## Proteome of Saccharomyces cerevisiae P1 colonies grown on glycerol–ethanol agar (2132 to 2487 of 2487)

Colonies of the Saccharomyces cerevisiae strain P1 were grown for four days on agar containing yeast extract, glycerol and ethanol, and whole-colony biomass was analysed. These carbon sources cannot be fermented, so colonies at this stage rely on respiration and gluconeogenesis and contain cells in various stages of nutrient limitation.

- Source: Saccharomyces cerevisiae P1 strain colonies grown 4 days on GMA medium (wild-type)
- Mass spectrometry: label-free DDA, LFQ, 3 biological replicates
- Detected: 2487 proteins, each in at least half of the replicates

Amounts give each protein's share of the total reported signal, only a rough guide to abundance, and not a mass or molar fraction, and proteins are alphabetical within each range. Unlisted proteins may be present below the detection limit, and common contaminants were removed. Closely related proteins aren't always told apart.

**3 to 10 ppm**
ABZ2; AIM18; AIM25; AIM39; ALG2; ANR2; APL3; ARA2.
ARD1; ARH1; AST1; AST2; ATG34; ATG38; ATG7; AVL9.
AVO1; BLM10; BNA4; BOI2; BOL1; BUD23; CDC28; CDC9.
CEX1; CIC1; CLP1; CMS1; CNM67; CNS1; COG1; COQ9.
COX11; CPT1; DCC1; DFG5; DIA4; DOM34; DRS2; DSC2.
DTD1; EDC3; EFG1; EFM1; EGT2; ELC1; ELP3; ERV2.
ERV46; ESBP6; EXO84; FAD1; FCF2; FCP1; FLC3; FRE7.
FSF1; FUN30; FYV4; FZO1; GCD10; GCN3; GCR2; GDE1.
GLY1; GPB1; GUP1; GYL1; GYP1; HAL5; HAL9; HAP5.
HAS1; HDA1; HDA2; HEL2; HEM4; HOS4; ICP55; IKI1.
IMA2/IMA4/IMA3; IMG1; IMG2; INO80; ISC1; JIP5; KAP114; KNS1.
KRE5; KRE9; KSH1; KSS1; LDB19; LDB7; LDH1; LEU9.
LGE1; MAK16; MBA1; MCX1; MCY1; MDM20; MDN1; MDR1.
MDS3; MED6; MED8; MET18; MET7; MHF2; MNL2; MPE1.
MRC1; MRM1; MRP49; MRPL10; MRPL23; MRPL31; MRPL6; MRPL7.
MRS6; MSF1; MSH6; MSP1; MST1; MSY1; MVP1; NAM2.
NIP7; NKP2; NMA111; NNF1; NOC3; NOP13; NOP8; NOP9.
NUD1; NUP157; NUP192; NUP53; OCA5; OCT1; ODC2; OSH3.
OYE3; PBR1; PBS2; PCF11; PCT1; PDC6; PEP5; PET117.
PHA2; PHO81; PHO91; PIH1; PKC1; PLB2; PMU1; POA1.
PPX1; PPZ2; PRI1; PRM4; PSY4; PTC4; PUF6; PUS1.
RAM1; RAT1; RBA50; RCL1; RCR1; REF2; RGD2; RIB5.
RLF2; RML2; ROD1; RRP14; RRP45; RSC58; RSC9; RSM18.
RSM22; RSM27; RTK1; SAC7; SAP30; SDH6; SDO1; SEC15.
SEC2; SEC62; SEC8; SET3; SFP1; SGF73; SGT1; SHE2.
SKG3; SKI3; SKY1; SNF6; SNU71; SOK1; SPC1; SPC34.
SPT8; SRN2; SSF2/SSF1; SSK1; SSM4; SUA5; SYN8; TAE1.
TAF11; TAF3; TAP42; TCD1; TDA2; TFC4; TGL3; THI21.
TIM21; TMA16; TMC1; TMN2; TOM71; TOP2; TOR1; TRM3.
TRM9; TRS33; TSR1; TUB4; TVP23; TYR1; UBA4; UBP13.
UBR1; UBX4; USA1; USE1; UTP15; UTR1; VAC14; VAM7.
VPH2; VPS28; VPS34; VPS51; XBP1; YAP3; YBR197C; YBR225W.
YCK3; YDR239C; YDR286C; YER010C; YER152C; YFH7; YGL108C; YJL045W.
YLR225C; YLR287C; YML108W; YMR130W; YOL159C-A; YOS1; YOS9; YPL247C.
YPS3; YRB30; YVC1; YVH1; ZIM17.

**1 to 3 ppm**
AIM4; APM1; ATG4; ATG8; ATP10; BEM4; BUR2; CCA1; COG6; CSN9; CTK3; DNF2; DSS1; DUN1; ELP4; FMT1; GIP2; GPI8; GSH1.
IDS2; IMO32; IWR1; KAP122; LOS1; MCD4; MED1; MEX67; MGR3; MIL1; MOB2; NEO1; NUT1; OMS1; PAM16; PCL7; PDC2; PET54; PEX22.
PIK1; PKH1; PPM2; RAD52; RFC5; RKM1; RMD5; RRP36; RRP46; SEC11; SPP1; SPT15; SSK2; SSN2; STF1; STP22; STU2; STV1; SYF1.
TAH11; TCB2; TDA11; TIP20; TRS23; UGO1; UTP5; VID22; VPS3; VPS35; VPS54; YBR287W; YDR248C; YDR541C; YHR045W; YIH1; YJL049W; YJL070C; YNR040W.
YPR011C.

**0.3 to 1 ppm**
APS3; CWC27.